== Proteins co-immunoprecipitated with HA-tagged Sam50 from crosslinked Trichomonas vaginalis hydrogenosomes ==

Sam50 is the central β-barrel of the sorting and assembly machinery (SAM), which inserts β-barrel proteins such as Tom40 into the outer membrane of mitochondria and related organelles. In Trichomonas vaginalis it sits in the outer membrane of hydrogenosomes. Hydrogenosomes from a strain expressing HA-tagged Sam50 were crosslinked and pulled down with anti-HA antibody, and the eluates were compared with the same pull-down from wild-type hydrogenosomes.

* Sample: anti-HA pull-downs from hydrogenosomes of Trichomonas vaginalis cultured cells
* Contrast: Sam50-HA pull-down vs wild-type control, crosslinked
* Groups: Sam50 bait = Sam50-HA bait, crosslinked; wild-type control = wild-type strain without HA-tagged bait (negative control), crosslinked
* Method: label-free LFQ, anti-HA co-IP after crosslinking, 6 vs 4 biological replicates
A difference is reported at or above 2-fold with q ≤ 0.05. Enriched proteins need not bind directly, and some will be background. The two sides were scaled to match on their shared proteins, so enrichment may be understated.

Of 87 proteins tested, 10 were enriched.

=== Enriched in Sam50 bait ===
id	name	factor
TVAG_178100	Bacterial surface antigen (D15) domain-containing protein	650×
TVAG_433790	Clan MH, family M20, peptidase T-like metallopeptidase	29×
TVAG_211490	Peptidase dimerisation domain containing protein	29×
TVAG_450220	Uncharacterized protein	6.6×
TVAG_277930	CS domain-containing protein	5.2×
TVAG_101260	Rab32, putative	3.1×
TVAG_104250	Hydrogenosomal membrane protein Hmp35	3×
TVAG_329350	Rab5, putative	2.8×
TVAG_137270	CS domain-containing protein	2.7×
TVAG_051820	tricarboxylate transport protein, putative	2.2×

The TOM receptors Tom36 (TVAG_277930) and Tom46 (TVAG_137270) and the membrane protein Hmp35 are enriched with Sam50, which is consistent with SAM associating with the TOM complex. Two peptidase-family proteins are also strongly enriched. Their link to β-barrel assembly is unclear, and they may be nonspecific binders.